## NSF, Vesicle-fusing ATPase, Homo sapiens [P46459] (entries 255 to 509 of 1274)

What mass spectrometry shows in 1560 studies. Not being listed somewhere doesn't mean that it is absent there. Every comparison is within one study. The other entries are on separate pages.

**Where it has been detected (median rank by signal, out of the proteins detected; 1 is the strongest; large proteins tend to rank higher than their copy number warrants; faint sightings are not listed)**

exocrine pancreas parenchyma [no. 390 of 2500 (1 study)]
BJ-5ta cells [no. 630 of 6400 (1 study)]
H1299 cells [no. 680 of 7300 (3 studies, 520 to 750)]
blood neutrophils [no. 470 of 3500 (10 studies, middle half 420 to 560)]
colon goblet cells [no. 650 of 6800 (1 study)]
monocyte-derived macrophages [no. 490 of 3900 (10 studies, middle half 320 to 670)]
WaGa cells (Homo sapiens with Merkel cell polyomavirus) [no. 520 of 4200 (1 study)]
gingival fibroblasts (Homo sapiens with Human alphaherpesvirus 1) [no. 580 of 5200 (1 study)]
dermal microvascular endothelial cells [no. 660 of 6700 (2 studies, 370 to 950)]
293T cells [no. 590 of 5400 (2 studies, 550 to 640)]
kidney tubulointerstitium [no. 680 of 6800 (1 study)]
differentiated neurons [no. 460 of 3200 (1 study)]
T47D cells [no. 540 of 4300 (8 studies, middle half 250 to 640)]
UPMM3 cells [no. 470 of 3200 (1 study)]
neurons [no. 620 of 5800 (1 study)]
NB4 cells [no. 580 of 4900 (2 studies, 460 to 690)]
mesenchymal stem cells [no. 570 of 4800 (4 studies, 370 to 690)]
KG-1 cells [no. 640 of 6000 (1 study)]
pancreatic cancer cells [no. 660 of 6300 (3 studies, 370 to 980)]
UPMD2 cells [no. 470 of 3200 (1 study)]
monocyte-derived mature dendritic cells [no. 520 of 3900 (1 study)]
coronary artery smooth muscle cells [no. 500 of 3600 (2 studies, 410 to 600)]
cortical plate [no. 430 of 2600 (1 study)]
ocular surface [no. 340 of 1600 (1 study)]
KBM-7 cells [no. 740 of 7500 (1 study)]
VM-Cub-1 cells [no. 420 of 2400 (1 study)]
paraganglioma [no. 500 of 3500 (1 study)]
low-density neutrophils [no. 480 of 3200 (1 study)]
testis [no. 530 of 3900 (2 studies, 140 to 920)]
stem cell-derived cardiomyocyte aggregates [no. 540 of 4000 (1 study)]
MV4-11 cells [no. 680 of 6300 (6 studies, 400 to 1000)]
olfactory neuroepithelial cells [no. 460 of 2900 (1 study)]
monocyte-derived mature dendritic cells (Homo sapiens with Human alphaherpesvirus 2) [no. 530 of 3900 (1 study)]
neural stem cells [no. 780 of 8400 (2 studies, 640 to 930)]
MRC-5 cells [no. 510 of 3500 (3 studies, 290 to 700)]
mature monocyte-derived dendritic cells (Homo sapiens with human herpesvirus 2) [no. 530 of 3800 (1 study)]
EA.hy926 cells [no. 760 of 7900 (2 studies, 690 to 840)]
WI-38 cells [no. 430 of 2500 (1 study)]
pelvis [no. 640 of 5400 (1 study)]
vertebra [no. 650 of 5700 (1 study)]
LS1034 cells [no. 760 of 7900 (1 study)]
NCI-H23 cells [no. 640 of 5400 (2 studies, 630 to 640)]
SKOV3-IP1 cells [no. 680 of 6300 (1 study)]
A549 cells [no. 680 of 6200 (31 studies, middle half 600 to 910)]
LPS141 cells [no. 700 of 6600 (1 study)]
NCH82 cells [no. 440 of 2600 (1 study)]
OE19 cells [no. 500 of 3200 (1 study)]
MDA-MB-468 cells [no. 650 of 5600 (5 studies, 430 to 1200)]
CD4+CCR6+ T cells [no. 620 of 5000 (1 study)]
lens [no. 260 of 880 (2 studies, 34 to 480)]
myoblasts (Homo sapiens with Zika virus) [no. 500 of 3300 (1 study)]
monocytes [no. 470 of 2900 (4 studies, 260 to 530)]
SIG-M5 cells [no. 670 of 5800 (1 study)]
tear fluid [no. 460 of 2700 (6 studies, 190 to 650)]
mature monocyte-derived dendritic cells (Homo sapiens with human herpesvirus 1) [no. 540 of 3800 (1 study)]
subplate [no. 260 of 830 (1 study)]
anterior lens capsule [no. 660 of 5500 (1 study)]
retinal pigment epithelium [no. 750 of 7100 (1 study)]
BT-474 cells [no. 680 of 5800 (4 studies, 160 to 1100)]
SK-N-SH cells (Homo sapiens with West Nile virus) [no. 500 of 3200 (1 study)]
RMG-1 cells [no. 450 of 2500 (1 study)]
PC-3 and PC-3M cells [no. 460 of 2600 (1 study)]
pancreatic tumor epithelium [no. 510 of 3200 (1 study)]
UPMM2 cells [no. 490 of 3000 (1 study)]
SK-N-SH cells (Homo sapiens with Japanese encephalitis virus) [no. 510 of 3200 (1 study)]
circulating osteoprogenitor cells [no. 480 of 2900 (1 study)]
dental pulp stem cells [no. 600 of 4400 (1 study)]
BJ fibroblasts [no. 450 of 2500 (1 study)]
cerebellar cortex [no. 310 of 1100 (2 studies, 190 to 420)]
SW1990 cells [no. 760 of 7000 (1 study)]
mammary epithelial and breast cancer cell lines [no. 600 of 4300 (1 study)]
cardiac endothelial cells [no. 840 of 8400 (1 study)]
ARPE-19 cells [no. 740 of 6600 (2 studies, 400 to 1100)]
A-498 cells [no. 670 of 5300 (2 studies, 500 to 830)]
testicular peritubular cells [no. 460 of 2600 (2 studies, 290 to 640)]
A549 cells (Homo sapiens with Influenza A virus) [no. 770 of 7100 (4 studies, 580 to 860)]
SK-N-SH cells [no. 530 of 3300 (1 study)]
SH-SY5Y cells [no. 780 of 7100 (15 studies, middle half 610 to 970)]
SK-N-BE(2) cells (Homo sapiens with Human alphaherpesvirus 3) [no. 690 of 5600 (1 study)]
iPSC-derived cardiac cells [no. 760 of 6800 (1 study)]
skin fibroblasts [no. 590 of 4100 (9 studies, middle half 520 to 900)]
KG-1a cells [no. 720 of 6000 (1 study)]
telencephalic organoids [no. 710 of 5900 (1 study)]
A549 cells (Homo sapiens with Human adenovirus C serotype 5) [no. 700 of 5600 (1 study)]
pancreatic tumor [no. 660 of 5100 (4 studies, 450 to 840)]
cerebral organoids [no. 680 of 5400 (9 studies, middle half 520 to 870)]
HCT116 cells [no. 680 of 5300 (33 studies, middle half 520 to 850)]
H460 cells [no. 750 of 6500 (1 study)]
pericytes (Homo sapiens with Human immunodeficiency virus 1 with Severe acute respiratory syndrome coronavirus 2) [no. 750 of 6500 (1 study)]
cultured adipocytes [no. 720 of 6000 (1 study)]
pericytes (Homo sapiens with Severe acute respiratory syndrome coronavirus 2) [no. 760 of 6500 (1 study)]
Ishikawa cells [no. 690 of 5400 (2 studies, 480 to 900)]
monocyte-derived dendritic cells [no. 440 of 2100 (1 study)]
monocyte-derived mature dendritic cells (Homo sapiens with Human alphaherpesvirus 1) [no. 590 of 3900 (1 study)]
kidney tubules [no. 670 of 5000 (1 study)]
iPSC-derived astrocytes [no. 780 of 6800 (4 studies, 380 to 1200)]
double-positive cells [no. 720 of 5800 (1 study)]
H4 cells [no. 680 of 5100 (1 study)]
cerebral arteries [no. 200 of 430 (1 study)]
low-grade serous ovarian carcinoma cell lines [no. 710 of 5500 (1 study)]
EOL-1 cells [no. 730 of 5900 (1 study)]
skull [no. 620 of 4200 (2 studies, 590 to 650)]
iris [no. 500 of 2800 (1 study)]
Huh7 cells [no. 800 of 7000 (12 studies, middle half 550 to 1200)]
MEG-01 cells [no. 820 of 7300 (2 studies, 810 to 830)]
UT-7 cells [no. 740 of 5900 (1 study)]
kidney endothelial cells [no. 900 of 8500 (1 study)]
liver endothelial cells [no. 890 of 8400 (1 study)]
iPSC-derived midbrain dopaminergic neurons [no. 800 of 6800 (2 studies, 460 to 1200)]
AC16 cells [no. 790 of 6500 (2 studies, 610 to 960)]
SK-MEL-28 cells [no. 820 of 7000 (2 studies, 640 to 1000)]
dermal fibroblasts [no. 720 of 5300 (10 studies, middle half 640 to 780)]
aortic endothelial cells [no. 770 of 6100 (2 studies, 630 to 910)]
RS4;11 cells [no. 750 of 5800 (1 study)]
leukemic stem/progenitor cells [no. 880 of 7800 (1 study)]
HLE-B3 cells [no. 670 of 4600 (1 study)]
KURAMOCHI cells [no. 710 of 5100 (1 study)]
internal thoracic artery endothelial cells [no. 540 of 3000 (1 study)]
enteroids [no. 790 of 6300 (1 study)]
A1847 cells [no. 660 of 4400 (1 study)]
HEK293T cells [no. 710 of 5100 (48 studies, middle half 530 to 930)]
colon mucosa [no. 610 of 3700 (4 studies, 490 to 720)]
RPMI-8226 cells [no. 700 of 4900 (3 studies, 280 to 770)]
SET-2 cells [no. 770 of 5900 (1 study)]
lung endothelial cells [no. 920 of 8500 (1 study)]
HUVEC-CS cells [no. 770 of 5900 (1 study)]
ERα-CALUX cells [no. 690 of 4700 (1 study)]
SGBS preadipocytes [no. 510 of 2600 (1 study)]
brain endothelial cells [no. 920 of 8500 (1 study)]
red blood cells [no. 280 of 760 (5 studies, 200 to 340)]
KYSE-270 cells [no. 910 of 8300 (1 study)]
Huh7 cells (Homo sapiens with Severe acute respiratory syndrome coronavirus 2) [no. 770 of 5900 (2 studies, 570 to 970)]
adrenal medulla [no. 500 of 2400 (1 study)]
U-87 MG cells [no. 730 of 5200 (4 studies, 580 to 1000)]
bone marrow stromal cells [no. 540 of 2800 (2 studies, 450 to 630)]
PLB-985 cells [no. 780 of 5900 (1 study)]
Huh1 cells [no. 780 of 5900 (2 studies, 570 to 990)]
NCI-H1650 cells [no. 590 of 3300 (1 study)]
ES-2 cells [no. 710 of 4800 (1 study)]
patient-derived tumoroids [no. 840 of 6600 (1 study)]
SUM159PT cells [no. 780 of 5600 (5 studies, 220 to 1600)]
HepG2 cells [no. 800 of 5800 (21 studies, middle half 600 to 1200)]
OCI-AML2 cells [no. 760 of 5200 (2 studies, 660 to 850)]
microglia [no. 890 of 7200 (1 study)]
nasal epithelium ALI culture (Homo sapiens with Severe acute respiratory syndrome coronavirus 2) [no. 690 of 4300 (1 study)]
ovarian tumor [no. 900 of 7300 (3 studies, 690 to 1500)]
A2780 cells [no. 900 of 7300 (3 studies, 800 to 1200)]
colon [no. 690 of 4300 (8 studies, middle half 540 to 1000)]
LNCaP-abl cells [no. 460 of 1900 (1 study)]
blood outgrowth endothelial cells [no. 960 of 8300 (1 study)]
U2OS cells [no. 730 of 4800 (20 studies, middle half 500 to 1100)]
RKO cells [no. 760 of 5200 (9 studies, middle half 730 to 930)]
memory T cells [no. 780 of 5500 (1 study)]
HEK293T cells (Homo sapiens with Severe acute respiratory syndrome coronavirus 2) [no. 770 of 5200 (1 study)]
epithelium overlying fibroblastic foci [no. 530 of 2500 (1 study)]
neural progenitor cells [no. 800 of 5700 (5 studies, 750 to 1200)]
hTERT-BJ-5ta fibroblasts [no. 510 of 2300 (1 study)]
HEK293 cells [no. 780 of 5400 (53 studies, middle half 660 to 1100)]
92-1 cells [no. 580 of 2900 (1 study)]
brain microvascular endothelial cells [no. 750 of 4900 (5 studies, 580 to 990)]
stem cell-derived cerebral organoids [no. 800 of 5600 (1 study)]
HSMM-C3 cells [no. 690 of 4100 (1 study)]
MOLT-4 cells [no. 800 of 5600 (2 studies, 720 to 890)]
dermal lymphatic endothelial cells [no. 730 of 4600 (1 study)]
AC16 cells (Homo sapiens with Severe acute respiratory syndrome coronavirus 2) [no. 710 of 4400 (1 study)]
SW480 cells [no. 890 of 6700 (8 studies, middle half 760 to 1100)]
JHOC-5 cells [no. 900 of 6900 (2 studies, 560 to 1200)]
liver metastasis [no. 910 of 7000 (1 study)]
KM12SM cells [no. 890 of 6700 (1 study)]
pancreatic duct-like organoids [no. 780 of 5200 (2 studies, 610 to 950)]
small airway [no. 560 of 2600 (1 study)]
RD cells [no. 960 of 7700 (2 studies, 860 to 1100)]
glioma stem cells [no. 920 of 7000 (3 studies, 650 to 970)]
UM-UC-3 cells [no. 710 of 4100 (2 studies, 690 to 720)]
CHLA-266 cells [no. 580 of 2700 (1 study)]
ReN-derived astrocytes [no. 530 of 2300 (1 study)]
iPSC-derived midbrain progenitor cells [no. 900 of 6700 (1 study)]
nasal epithelium ALI culture [no. 720 of 4300 (1 study)]
JeKo-1 cells [no. 820 of 5500 (1 study)]
KM12C cells [no. 910 of 6800 (1 study)]
choroid plexus organoids [no. 880 of 6300 (1 study)]
DAOY cells [no. 850 of 5900 (2 studies, 730 to 970)]
naive pluripotent stem cells [no. 720 of 4300 (1 study)]
MIA PaCa-2 cells [no. 800 of 5200 (11 studies, middle half 630 to 1200)]
oral squamous cell carcinoma tissue [no. 460 of 1700 (1 study)]
C-28/I2 cells [no. 680 of 3800 (1 study)]
endothelial colony forming cells [no. 1000 of 8300 (1 study)]
22Rv1 cells [no. 790 of 5100 (9 studies, middle half 650 to 1000)]
thymus [no. 620 of 3100 (1 study)]
Kasumi-1 cells [no. 750 of 4500 (3 studies, 320 to 1200)]
colorectal tumor [no. 710 of 4000 (5 studies, 530 to 850)]
MDA-MB-231 cells [no. 740 of 4300 (38 studies, middle half 460 to 1100)]
oral squamous cell carcinoma [no. 760 of 4600 (1 study)]
placental villi (Homo sapiens with Zika virus) [no. 640 of 3200 (1 study)]
naive B cells [no. 650 of 3300 (2 studies, 640 to 660)]
BT-20 cells [no. 880 of 6000 (2 studies, 300 to 1500)]
HL-60 cells [no. 700 of 3800 (5 studies, 380 to 990)]
mobilized peripheral blood CD34+ cells [no. 1000 of 8300 (1 study)]
adrenal gland [no. 900 of 6300 (3 studies, 570 to 1000)]
HEL92.1.7 cells [no. 870 of 5800 (1 study)]
SK-N-BE(2) cells [no. 920 of 6600 (2 studies, 630 to 1200)]
naive T cells [no. 840 of 5400 (1 study)]
granulosa cells [no. 720 of 4000 (4 studies, 480 to 820)]
MO3.13 cells [no. 490 of 1800 (4 studies, 84 to 1200)]
A549 cells (Homo sapiens with Severe acute respiratory syndrome coronavirus 2) [no. 740 of 4100 (4 studies, 220 to 1600)]
TIG-3 cells [no. 940 of 6700 (1 study)]
astrocytes [no. 730 of 4000 (3 studies, 430 to 820)]
tear fluid and conjunctival cells [no. 380 of 1100 (1 study)]
SW480 and SW620 cells [no. 710 of 3700 (1 study)]
AML cells [no. 900 of 6000 (3 studies, 580 to 930)]
thyroid gland [no. 750 of 4100 (2 studies, 740 to 760)]
HFF-1 cells [no. 800 of 4700 (4 studies, 430 to 1400)]
Panc 10.05 cells [no. 870 of 5500 (1 study)]
NCM460 cells [no. 430 of 1300 (1 study)]
articular chondrocytes [no. 1000 of 7200 (1 study)]
liver spheroids [no. 720 of 3700 (2 studies, 500 to 930)]
blood platelets [no. 520 of 1900 (3 studies, 450 to 680)]
MCF-7 cells [no. 770 of 4200 (35 studies, middle half 500 to 960)]
prostate [no. 590 of 2500 (3 studies, 460 to 1400)]
NCI-H1975 cells [no. 870 of 5500 (2 studies, 600 to 1100)]
adipocytes [no. 720 of 3700 (2 studies, 330 to 1100)]
SF188 cells [no. 620 of 2800 (1 study)]
kidney cortex [no. 810 of 4600 (2 studies, 670 to 950)]
NIH:OVCAR-3 cells [no. 830 of 4900 (1 study)]
primary hepatocytes [no. 830 of 4900 (3 studies, 700 to 1600)]
prostate cancer organoids [no. 1000 of 7100 (1 study)]
A549-ACE2 cells [no. 900 of 5700 (3 studies, 370 to 1400)]
breast tumor [no. 720 of 3700 (8 studies, middle half 520 to 850)]
PEO1 cells [no. 950 of 6300 (1 study)]
LN-229 cells [no. 530 of 2000 (2 studies, 440 to 630)]
NCI-H838 cells [no. 670 of 3100 (1 study)]
HEK293 Flp-In cells [no. 1100 of 8400 (1 study)]
HFF-1 cells (Homo sapiens with Monkeypox virus) [no. 660 of 3000 (1 study)]
neuroblastoma cells [no. 630 of 2700 (2 studies, 430 to 820)]
HepaRG cells [no. 570 of 2200 (3 studies, 450 to 1100)]
hESC-derived organoids [no. 1000 of 7200 (1 study)]
T-REx-293 cells [no. 1000 of 7100 (2 studies, 780 to 1300)]
BxPC-3 cells [no. 700 of 3300 (3 studies, 700 to 1500)]
A549-ACE2 cells (Homo sapiens with Severe acute respiratory syndrome coronavirus 2) [no. 920 of 5700 (3 studies, 340 to 1300)]
myoblasts [no. 630 of 2700 (2 studies, 530 to 740)]
meningioma [no. 560 of 2100 (1 study)]
neuroepithelial stem cells [no. 690 of 3200 (1 study)]
colorectal adenoma [no. 880 of 5200 (2 studies, 750 to 1000)]
B cells [no. 660 of 2900 (3 studies, 390 to 1100)]
SU.86.86 cells [no. 1100 of 7900 (1 study)]
RT-112 cells [no. 630 of 2600 (1 study)]
HUVEC [no. 980 of 6300 (6 studies, 680 to 1400)]
MDA-MB-435 cells [no. 560 of 2000 (1 study)]
brown adipocytes [no. 680 of 3100 (1 study)]
MOLM-13 cells [no. 860 of 4800 (4 studies, 470 to 1100)]
OVCAR-3 cells [no. 1200 of 8700 (2 studies, 1100 to 1200)]
reticulocytes [no. 420 of 1200 (1 study)]
A375 cells [no. 930 of 5600 (14 studies, middle half 720 to 1100)]
Jurkat cells [no. 960 of 5900 (18 studies, middle half 780 to 1100)]
IMR-32 cells [no. 700 of 3200 (1 study)]